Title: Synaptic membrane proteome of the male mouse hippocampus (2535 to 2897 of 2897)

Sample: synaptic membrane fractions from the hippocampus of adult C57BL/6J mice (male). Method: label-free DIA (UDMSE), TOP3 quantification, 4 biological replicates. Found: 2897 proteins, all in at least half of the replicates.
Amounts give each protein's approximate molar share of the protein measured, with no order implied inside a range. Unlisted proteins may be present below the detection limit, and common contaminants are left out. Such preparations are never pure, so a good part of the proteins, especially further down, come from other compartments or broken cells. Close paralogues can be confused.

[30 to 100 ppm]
gene_name	protein_id	protein
Abl2	Q4JIM5	Tyrosine-protein kinase ABL2
Actl6b	Q99MR0	Actin-like protein 6B
Agap1	Q8BXK8	Arf-GAP with GTPase, ANK repeat and PH domain-containing protein 1
Akap10	O88845	A-kinase anchor protein 10, mitochondrial
Akap12	Q9WTQ5	A-kinase anchor protein 12
Ankrd63	A2ARS0	Ankyrin repeat domain-containing protein 63
Apex1	P28352	DNA repair nuclease/redox regulator APEX1
Arap2	Q8BZ05	Arf-GAP with Rho-GAP domain, ANK repeat and PH domain-containing protein 2
Asah1	Q9WV54	Acid ceramidase
Ash1l	Q99MY8	Histone-lysine N-methyltransferase ASH1L
Bcs1l	Q9CZP5	Mitochondrial chaperone BCS1
Bltp3b	A2RSJ4	Bridge-like lipid transfer protein family member 3B
Braf	P28028	Serine/threonine-protein kinase B-raf
Bri3bp	Q8BXV2	BRI3-binding protein
Ca4	Q64444	Carbonic anhydrase 4
Capns1	O88456	Calpain small subunit 1
Ckmt2	Q6P8J7	Creatine kinase S-type, mitochondrial
Clcc1	Q99LI2	Chloride channel CLIC-like protein 1
Cldn10	Q9Z0S6	Claudin-10
Copa	Q8CIE6	Coatomer subunit alpha
Cope	O89079	Coatomer subunit epsilon
Dapk1	Q80YE7	Death-associated protein kinase 1
Ddx46	Q569Z5	Probable ATP-dependent RNA helicase DDX46
Ehbp1	Q69ZW3	EH domain-binding protein 1
Eif4g2	Q62448	Eukaryotic translation initiation factor 4 gamma 2
Eif5	P59325	Eukaryotic translation initiation factor 5
Exph5	Q0VAV2	Exophilin-5
Fsd1	Q7TPM6	Fibronectin type III and SPRY domain-containing protein 1
Fxr1	Q61584	RNA-binding protein FXR1
Gapdhs	Q64467	Glyceraldehyde-3-phosphate dehydrogenase, testis-specific
Gfm1	Q8K0D5	Elongation factor G, mitochondrial
Gfra1	P97785	GDNF family receptor alpha-1
Glyr1	Q922P9	Cytokine-like nuclear factor N-PAC
Gnl1	P36916	Guanine nucleotide-binding protein-like 1
Gstz1	Q9WVL0	Maleylacetoacetate isomerase
Helz	Q6DFV5	Probable helicase with zinc finger domain
Hmcn2	A2AJ76	Hemicentin-2
Hnrnpc	Q9Z204	Heterogeneous nuclear ribonucleoproteins C1/C2
Iars1	Q8BU30	Isoleucine--tRNA ligase, cytoplasmic
Inpp1	P49442	Inositol polyphosphate 1-phosphatase
Itgav	P43406	Integrin alpha-V
Kcnc3	Q63959	Voltage-gated potassium channel KCNC3
Kif3a	P28741	Kinesin-like protein KIF3A
Krt19	P19001	Keratin, type I cytoskeletal 19
Limch1	Q3UH68	LIM and calponin homology domains-containing protein 1
Lsm8	Q6ZWM4	U6 snRNA-associated Sm-like protein LSm8
Maged1	Q9QYH6	Melanoma-associated antigen D1
Mavs	Q8VCF0	Mitochondrial antiviral-signaling protein
Nat14	Q8BVG8	Probable N-acetyltransferase 14
Nos1	Q9Z0J4	Nitric oxide synthase 1
Ola1	Q9CZ30	Obg-like ATPase 1
Osbpl10	S4R1M9	Oxysterol-binding protein-related protein 10
Osbpl6	Q8BXR9	Oxysterol-binding protein-related protein 6
Pdap1	Q3UHX2	28 kDa heat- and acid-stable phosphoprotein
Pde10a	Q8CA95	cAMP and cAMP-inhibited cGMP 3',5'-cyclic phosphodiesterase 10A
Pgk2	P09041	Phosphoglycerate kinase 2
Pgm2l1	Q8CAA7	Glucose 1,6-bisphosphate synthase
Pgp	Q8CHP8	Glycerol-3-phosphate phosphatase
Pik3r1	P26450	Phosphatidylinositol 3-kinase regulatory subunit alpha
Pikfyve	Q9Z1T6	1-phosphatidylinositol 3-phosphate 5-kinase
Pole	Q9WVF7	DNA polymerase epsilon catalytic subunit A
Ppp1r12b	Q8BG95	Protein phosphatase 1 regulatory subunit 12B
Prex1	Q69ZK0	Phosphatidylinositol 3,4,5-trisphosphate-dependent Rac exchanger 1 protein
Prr7	Q3V0I2	Proline-rich protein 7
Psat1	Q99K85	Phosphoserine aminotransferase
Psmb1	O09061	Proteasome subunit beta type-1
Ptpn23	Q6PB44	Tyrosine-protein phosphatase non-receptor type 23
Pvalb	P32848	Parvalbumin alpha
Rad50	P70388	DNA repair protein RAD50
Rbm3	O89086	RNA-binding protein 3
Rcc2	Q8BK67	Protein RCC2
Rgs20	Q9QZB1	Regulator of G-protein signaling 20
Rictor	Q6QI06	Rapamycin-insensitive companion of mTOR
Rnh1	Q91VI7	Ribonuclease inhibitor
Taf1	Q80UV9	Transcription initiation factor TFIID subunit 1
Tex14	Q7M6U3	Inactive serine/threonine-protein kinase TEX14
Tmed9	Q99KF1	Transmembrane emp24 domain-containing protein 9
Top1	Q04750	DNA topoisomerase 1
Trip12	G5E870	E3 ubiquitin-protein ligase TRIP12
Tsfm	Q9CZR8	Elongation factor Ts, mitochondrial
Tspan9	Q8BJU2	Tetraspanin-9
Tubb1	A2AQ07	Tubulin beta-1 chain
Tubb6	Q922F4	Tubulin beta-6 chain
Ube2l3	P68037	Ubiquitin-conjugating enzyme E2 L3
Ugt8	Q64676	2-hydroxyacylsphingosine 1-beta-galactosyltransferase
Uqcrb	Q9D855	Cytochrome b-c1 complex subunit 7
Ush2A	Q2QI47	Usherin
Zdbf2	Q5SS00	DBF4-type zinc finger-containing protein 2 homolog

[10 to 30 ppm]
symbol	accession	protein_name
Abca13	Q5SSE9	ATP-binding cassette sub-family A member 13
Abca2	P41234	ATP-binding cassette sub-family A member 2
Acin1	Q9JIX8	Apoptotic chromatin condensation inducer in the nucleus
Actn3	O88990	Alpha-actinin-3
Adpgk	Q8VDL4	ADP-dependent glucokinase
Angel2	Q8K1C0	Protein angel homolog 2
Ankmy2	Q3TPE9	Ankyrin repeat and MYND domain-containing protein 2
Ankrd17	Q99NH0	Ankyrin repeat domain-containing protein 17
Arrb1	Q8BWG8	Beta-arrestin-1
Atat1	Q8K341	Alpha-tubulin N-acetyltransferase 1
Bag5	Q8CI32	BAG family molecular chaperone regulator 5
Baz1b	Q9Z277	Tyrosine-protein kinase BAZ1B
Bckdk	O55028	Branched-chain alpha-ketoacid dehydrogenase kinase
Cacng7	P62956	Voltage-dependent calcium channel gamma-7 subunit
Capn2	O08529	Calpain-2 catalytic subunit
Cbln3	Q9JHG0	Cerebellin-3
Cbr4	Q91VT4	3-oxoacyl-[acyl-carrier-protein] reductase
Ccdc88b	Q4QRL3	Coiled-coil domain-containing protein 88B
Cdc42bpa	Q3UU96	Serine/threonine-protein kinase MRCK alpha
Cdc5l	Q6A068	Cell division cycle 5-like protein
Cdh23	Q99PF4	Cadherin-23
Cfap36	Q8C6E0	Cilia- and flagella-associated protein 36
Clic1	Q9Z1Q5	Chloride intracellular channel protein 1
Cluh	Q5SW19	Clustered mitochondria protein homolog
Cnnm1	Q0GA42	Metal transporter CNNM1
Comt	O88587	Catechol O-methyltransferase
Cops4	O88544	COP9 signalosome complex subunit 4
Cox15	Q8BJ03	Heme A synthase COX15
Cplx1	P63040	Complexin-1
Cpm	Q80V42	Carboxypeptidase M
Cpne2	P59108	Copine-2
Cpt2	P52825	Carnitine O-palmitoyltransferase 2, mitochondrial
Crk	Q64010	Adapter molecule crk
Crkl	P47941	Crk-like protein
Crot	Q9DC50	Peroxisomal carnitine O-octanoyltransferase
Cse1l	Q9ERK4	Exportin-2
Csnk2a2	O54833	Casein kinase II subunit alpha'
Csnk2b	P67871	Casein kinase II subunit beta
Ctnna3	Q65CL1	Catenin alpha-3
Cul3	Q9JLV5	Cullin-3
Daam2	Q80U19	Disheveled-associated activator of morphogenesis 2
Dcps	Q9DAR7	m7GpppX diphosphatase
Dcx	O88809	Neuronal migration protein doublecortin
Ddt	O35215	D-dopachrome decarboxylase
Ddx3x	Q62167	ATP-dependent RNA helicase DDX3X
Denr	Q9CQJ6	Density-regulated protein
Dip2a	Q8BWT5	Disco-interacting protein 2 homolog A
Diras1	Q91Z61	GTP-binding protein Di-Ras1
Dnajb6	O54946	DnaJ homolog subfamily B member 6
Ecpas	Q6PDI5	Proteasome adapter and scaffold protein ECM29
Efcab6	Q6P1E8	EF-hand calcium-binding domain-containing protein 6
Eftud2	O08810	116 kDa U5 small nuclear ribonucleoprotein component
Eif3a	P23116	Eukaryotic translation initiation factor 3 subunit A
Eif3c	Q8R1B4	Eukaryotic translation initiation factor 3 subunit C
Elavl1	P70372	ELAV-like protein 1
Elmo1	Q8BPU7	Engulfment and cell motility protein 1
Elmod1	Q3V1U8	ELMO domain-containing protein 1
Emc7	Q9EP72	Endoplasmic reticulum membrane protein complex subunit 7
Endog	O08600	Endonuclease G, mitochondrial
Eno3	P21550	Beta-enolase
Epg5	Q80TA9	Ectopic P granules protein 5 homolog
Esyt1	Q3U7R1	Extended synaptotagmin-1
Ewsr1	Q61545	RNA-binding protein EWS
Exoc2	Q9D4H1	Exocyst complex component 2
Fam184b	Q0KK56	Protein FAM184B
Fdxr	Q61578	NADPH:adrenodoxin oxidoreductase, mitochondrial
Fer	P70451	Tyrosine-protein kinase Fer
Fgf12	P61329	Fibroblast growth factor 12
Fkbp3	Q62446	Peptidyl-prolyl cis-trans isomerase FKBP3
Fkbp4	P30416	Peptidyl-prolyl cis-trans isomerase FKBP4
Fubp1	Q91WJ8	Far upstream element-binding protein 1
G6pdx	Q00612	Glucose-6-phosphate 1-dehydrogenase X
Gart	Q64737	Trifunctional purine biosynthetic protein adenosine-3
Gatad2b	Q8VHR5	Transcriptional repressor p66-beta
Gde1	Q9JL56	Glycerophosphodiester phosphodiesterase 1
Glo1	Q9CPU0	Lactoylglutathione lyase
Gnb3	Q61011	Guanine nucleotide-binding protein G(I)/G(S)/G(T) subunit beta-3
Gng10	Q9CXP8	Guanine nucleotide-binding protein G(I)/G(S)/G(O) subunit gamma-10
Golph3	Q9CRA5	Golgi phosphoprotein 3
Gpt2	Q8BGT5	Alanine aminotransferase 2
Gstm3	P19639	Glutathione S-transferase Mu 3
Habp4	Q9JKS5	Intracellular hyaluronan-binding protein 4
Hbb-y	P02104	Hemoglobin subunit epsilon-Y2
Hdgf	P51859	Hepatoma-derived growth factor
Heatr5b	Q8C547	HEAT repeat-containing protein 5B
Hecw1	Q8K4P8	E3 ubiquitin-protein ligase HECW1
Hecw2	Q6I6G8	E3 ubiquitin-protein ligase HECW2
Hip1	Q8VD75	Huntingtin-interacting protein 1
Hook3	Q8BUK6	Protein Hook homolog 3
Ilf3	Q9Z1X4	Interleukin enhancer-binding factor 3
Inf2	Q0GNC1	Inverted formin-2
Iqgap1	Q9JKF1	Ras GTPase-activating-like protein IQGAP1
Itm2b	O89051	Integral membrane protein 2B
Kat2b	Q9JHD1	Histone acetyltransferase KAT2B
Kcnb2	A6H8H5	Potassium voltage-gated channel subfamily B member 2
Kcnj16	Q9Z307	Inward rectifier potassium channel 16
Kcnt1	Q6ZPR4	Potassium channel subfamily T member 1
Kgd4	Q9CQX8	Alpha-ketoglutarate dehydrogenase component 4
Khdrbs1	Q60749	KH domain-containing, RNA-binding, signal transduction-associated protein 1
Kif1b	Q60575	Kinesin-like protein KIF1B
Kif3b	Q61771	Kinesin-like protein KIF3B
Kif7	B7ZNG0	Kinesin-like protein KIF7
Lamb2	Q61292	Laminin subunit beta-2
Lgi2	Q8K4Z0	Leucine-rich repeat LGI family member 2
Lgi3	Q8K406	Leucine-rich repeat LGI family member 3
Lrrc8b	Q5DU41	Volume-regulated anion channel subunit LRRC8B
Luc7l	Q9CYI4	Putative RNA-binding protein Luc7-like 1
Lyn	P25911	Tyrosine-protein kinase Lyn
Lypla2	Q9WTL7	Acyl-protein thioesterase 2
Map3k13	Q1HKZ5	Mitogen-activated protein kinase kinase kinase 13
Map3k21	Q8VDG6	Mitogen-activated protein kinase kinase kinase 21
Map3k6	Q9WTR2	Mitogen-activated protein kinase kinase kinase 6
Map4k4	P97820	Mitogen-activated protein kinase kinase kinase kinase 4
Mars2	Q499X9	Methionine--tRNA ligase, mitochondrial
Mb21d2	Q8C525	Nucleotidyltransferase MB21D2
Mcam	Q8R2Y2	Cell surface glycoprotein MUC18
Me2	Q99KE1	NAD-dependent malic enzyme, mitochondrial
Mrpl11	Q9CQF0	Large ribosomal subunit protein uL11m
Mrpl2	Q9D773	Large ribosomal subunit protein uL2m
Mrpl28	Q9D1B9	Large ribosomal subunit protein bL28m
Mrpl44	Q9CY73	Large ribosomal subunit protein mL44
Mrps31	Q61733	Small ribosomal subunit protein mS31
Mrs2	Q5NCE8	Magnesium transporter MRS2 homolog, mitochondrial
Myef2	Q8C854	Myelin expression factor 2
Myh8	P13542	Myosin-8
Myo1c	Q9WTI7	Unconventional myosin-Ic
Nav3	Q80TN7	Neuron navigator 3
Nek1	P51954	Serine/threonine-protein kinase Nek1
Nfib	P97863	Nuclear factor 1 B-type
Nipbl	Q6KCD5	Nipped-B-like protein
Nisch	Q80TM9	Nischarin
Nop56	Q9D6Z1	Nucleolar protein 56
Nop58	Q6DFW4	Nucleolar protein 58
Npm1	Q61937	Nucleophosmin
Nucb2	P81117	Nucleobindin-2
Nucks1	Q80XU3	Nuclear ubiquitous casein and cyclin-dependent kinase substrate 1
Ocrl	Q6NVF0	Inositol polyphosphate 5-phosphatase OCRL
Opalin	Q7M750	Opalin
Osbpl2	Q8BX94	Oxysterol-binding protein-related protein 2
Pafah1b2	Q61206	Platelet-activating factor acetylhydrolase IB subunit alpha2
Pam16	Q9CQV1	Mitochondrial import inner membrane translocase subunit TIM16
Pars2	Q8CFI5	Probable proline--tRNA ligase, mitochondrial
Pdcd6	P12815	Programmed cell death protein 6
Pde4a	O89084	3',5'-cyclic-AMP phosphodiesterase 4A
Pds5b	Q4VA53	Sister chromatid cohesion protein PDS5 homolog B
Pdzrn3	Q69ZS0	E3 ubiquitin-protein ligase PDZRN3
Pfdn5	Q9WU28	Prefoldin subunit 5
Pgd	Q9DCD0	6-phosphogluconate dehydrogenase, decarboxylating
Pgs1	Q8BHF7	CDP-diacylglycerol--glycerol-3-phosphate 3-phosphatidyltransferase, mitochondrial
Phospho1	Q8R2H9	Phosphoethanolamine/phosphocholine phosphatase
Pi4k2a	Q2TBE6	Phosphatidylinositol 4-kinase type 2-alpha
Pik3c3	Q6PF93	Phosphatidylinositol 3-kinase catalytic subunit type 3
Plcb3	P51432	1-phosphatidylinositol 4,5-bisphosphate phosphodiesterase beta-3
Plcg1	Q62077	1-phosphatidylinositol 4,5-bisphosphate phosphodiesterase gamma-1
Plcl1	Q3USB7	Inactive phospholipase C-like protein 1
Ppox	P51175	Protoporphyrinogen oxidase
Ppp1cc	P63087	Serine/threonine-protein phosphatase PP1-gamma catalytic subunit
Ppp1r16b	Q8VHQ3	Protein phosphatase 1 regulatory inhibitor subunit 16B
Ppp1r8	Q8R3G1	Nuclear inhibitor of protein phosphatase 1
Ppp2r2b	Q6ZWR4	Serine/threonine-protein phosphatase 2A 55 kDa regulatory subunit B beta isoform
Ppp2r5a	Q6PD03	Serine/threonine-protein phosphatase 2A 56 kDa regulatory subunit alpha isoform
Ppp4r4	Q8C0Y0	Serine/threonine-protein phosphatase 4 regulatory subunit 4
Ppp6r2	Q8R3Q2	Serine/threonine-protein phosphatase 6 regulatory subunit 2
Prkcd	P28867	Protein kinase C delta type
Prpf40a	Q9R1C7	Pre-mRNA-processing factor 40 homolog A
Prpf6	Q91YR7	Pre-mRNA-processing factor 6
Psma2	P49722	Proteasome subunit alpha type-2
Psmb3	Q9R1P1	Proteasome subunit beta type-3
Psmd13	Q9WVJ2	26S proteasome non-ATPase regulatory subunit 13
Ptbp2	Q91Z31	Polypyrimidine tract-binding protein 2
Ptpn13	Q64512	Tyrosine-protein phosphatase non-receptor type 13
Ptprg	Q05909	Receptor-type tyrosine-protein phosphatase gamma
Pycr1	Q922W5	Pyrroline-5-carboxylate reductase 1, mitochondrial
Rab22a	P35285	Ras-related protein Rab-22A
Rabggta	Q9JHK4	Geranylgeranyl transferase type-2 subunit alpha
Ralgapa1	Q6GYP7	Ral GTPase-activating protein subunit alpha-1
Ralgapb	Q8BQZ4	Ral GTPase-activating protein subunit beta
Rars1	Q9D0I9	Arginine--tRNA ligase, cytoplasmic
Rb1cc1	Q9ESK9	RB1-inducible coiled-coil protein 1
Rbm14	Q8C2Q3	RNA-binding protein 14
Rftn2	Q8CHX7	Raftlin-2
Rida	P52760	2-iminobutanoate/2-iminopropanoate deaminase
Rims3	Q80U57	Regulating synaptic membrane exocytosis protein 3
Rmdn2	Q8BSE0	Regulator of microtubule dynamics protein 2
Robo1	O89026	Roundabout homolog 1
Rplp2	P99027	Large ribosomal subunit protein P2
Rprd2	Q6NXI6	Regulation of nuclear pre-mRNA domain-containing protein 2
Rps6ka5	Q8C050	Ribosomal protein S6 kinase alpha-5
Sar1a	P36536	Small COPII coat GTPase SAR1A
Sart1	Q9Z315	U4/U6.U5 tri-snRNP-associated protein 1
Sdr39u1	Q5M8N4	Epimerase family protein SDR39U1
Serpinb6	Q60854	Serpin B6
Sf3a1	Q8K4Z5	Splicing factor 3A subunit 1
Sf3b3	Q921M3	Splicing factor 3B subunit 3
Sh2d5	Q8JZW5	SH2 domain-containing protein 5
Sirt5	Q8K2C6	NAD-dependent protein deacylase sirtuin-5, mitochondrial
Slc1a6	O35544	Excitatory amino acid transporter 4
Slc30a3	P97441	Probable proton-coupled zinc antiporter SLC30A3
Slc9a1	Q61165	Sodium/hydrogen exchanger 1
Smarce1	O54941	SWI/SNF-related matrix-associated actin-dependent regulator of chromatin subfamily E member 1
Snrpd3	P62320	Small nuclear ribonucleoprotein Sm D3
Snrpf	P62307	Small nuclear ribonucleoprotein F
Spr	Q64105	Sepiapterin reductase
Srgap1	Q91Z69	SLIT-ROBO Rho GTPase-activating protein 1
Sri	Q6P069	Sorcin
Srsf7	Q8BL97	Serine/arginine-rich splicing factor 7
Stxbp3	Q60770	Syntaxin-binding protein 3
Sub1	P11031	Activated RNA polymerase II transcriptional coactivator p15
Sugp2	Q8CH09	SURP and G-patch domain-containing protein 2
Suox	Q8R086	Sulfite oxidase, mitochondrial
Synj2	Q9D2G5	Synaptojanin-2
Taldo1	Q93092	Transaldolase
Tbc1d15	Q9CXF4	TBC1 domain family member 15
Tet3	Q8BG87	Methylcytosine dioxygenase TET3
Tmod3	Q9JHJ0	Tropomodulin-3
Top2b	Q64511	DNA topoisomerase 2-beta
Tpm4	Q6IRU2	Tropomyosin alpha-4 chain
Tppp3	Q9CRB6	Tubulin polymerization-promoting protein family member 3
Ttbk1	Q6PCN3	Tau-tubulin kinase 1
Ube2n	P61089	Ubiquitin-conjugating enzyme E2 N
Ube3c	Q80U95	Ubiquitin-protein ligase E3C
Ufl1	Q8CCJ3	E3 UFM1-protein ligase 1
Unc13b	Q9Z1N9	Protein unc-13 homolog B
Unc13c	Q8K0T7	Protein unc-13 homolog C
Usp46	P62069	Ubiquitin carboxyl-terminal hydrolase 46
Vat1l	Q80TB8	Synaptic vesicle membrane protein VAT-1 homolog-like
Vps28	Q9D1C8	Vacuolar protein sorting-associated protein 28 homolog
Washc2	Q6PGL7	WASH complex subunit 2
Wdr13	Q91V09	WD repeat-containing protein 13
Wdr81	Q5ND34	WD repeat-containing protein 81
Wnk1	P83741	Serine/threonine-protein kinase WNK1
Wnk2	Q3UH66	Serine/threonine-protein kinase WNK2
Ybx1	P62960	Y-box-binding protein 1
Yes1	Q04736	Tyrosine-protein kinase Yes
Ythdc2	B2RR83	3'-5' RNA helicase YTHDC2
Zfhx3	Q61329	Zinc finger homeobox protein 3
Zfyve26	Q5DU37	Zinc finger FYVE domain-containing protein 26
Zgrf1	Q0VGT4	5'-3' DNA helicase ZGRF1
Znf638	Q61464	Zinc finger protein 638

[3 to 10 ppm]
symbol	protein_id	protein_name
Abhd17b	Q7M759	Alpha/beta hydrolase domain-containing protein 17B
Arfgef1	G3X9K3	Brefeldin A-inhibited guanine nucleotide-exchange protein 1
Brinp2	Q6DFY8	BMP/retinoic acid-inducible neural-specific protein 2
Brinp3	Q499E0	BMP/retinoic acid-inducible neural-specific protein 3
Carmil2	Q3V3V9	Capping protein, Arp2/3 and myosin-I linker protein 2
Cbx3	P23198	Chromobox protein homolog 3
Cbx5	Q61686	Chromobox protein homolog 5
Cep76	Q0VEJ0	Centrosomal protein of 76 kDa
Csmd3	Q80T79	CUB and sushi domain-containing protein 3
Dek	Q7TNV0	Protein DEK
Dnajc19	Q9CQV7	Mitochondrial import inner membrane translocase subunit TIM14
Grid2ip	Q0QWG9	Delphilin
Ilvbl	Q8BU33	2-hydroxyacyl-CoA lyase 2
Kcna6	Q61923	Potassium voltage-gated channel subfamily A member 6
Kif3c	O35066	Kinesin-like protein KIF3C
Krt8	P11679	Keratin, type II cytoskeletal 8
Lrba	Q9ESE1	Lipopolysaccharide-responsive and beige-like anchor protein
Lrrc40	Q9CRC8	Leucine-rich repeat-containing protein 40
Micos13	Q8R404	MICOS complex subunit MIC13
Mrpl37	Q921S7	Large ribosomal subunit protein mL37
Rab33b	O35963	Ras-related protein Rab-33B
Rasal3	Q8C2K5	RAS protein activator like-3
Rem2	Q8VEL9	GTP-binding protein REM 2
Rgs9	O54828	Regulator of G-protein signaling 9
Rheb	Q921J2	GTP-binding protein Rheb
Sf3b1	Q99NB9	Splicing factor 3B subunit 1
Slc6a3	Q61327	Sodium-dependent dopamine transporter
Smarca4	Q3TKT4	SWI/SNF-related matrix-associated actin-dependent regulator of chromatin subfamily A member 4
Ssb	P32067	Lupus La protein homolog
Stab2	Q8R4U0	Stabilin-2
Strip2	Q8C9H6	Striatin-interacting proteins 2
Svil	Q8K4L3	Supervillin
Sybu	Q8BHS8	Syntabulin
Tprg1l	Q9DBS2	Tumor protein p63-regulated gene 1-like protein
Ubqln2	Q9QZM0	Ubiquilin-2

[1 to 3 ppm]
symbol	accession	protein
Cacna1d	Q99246	Voltage-dependent L-type calcium channel subunit alpha-1D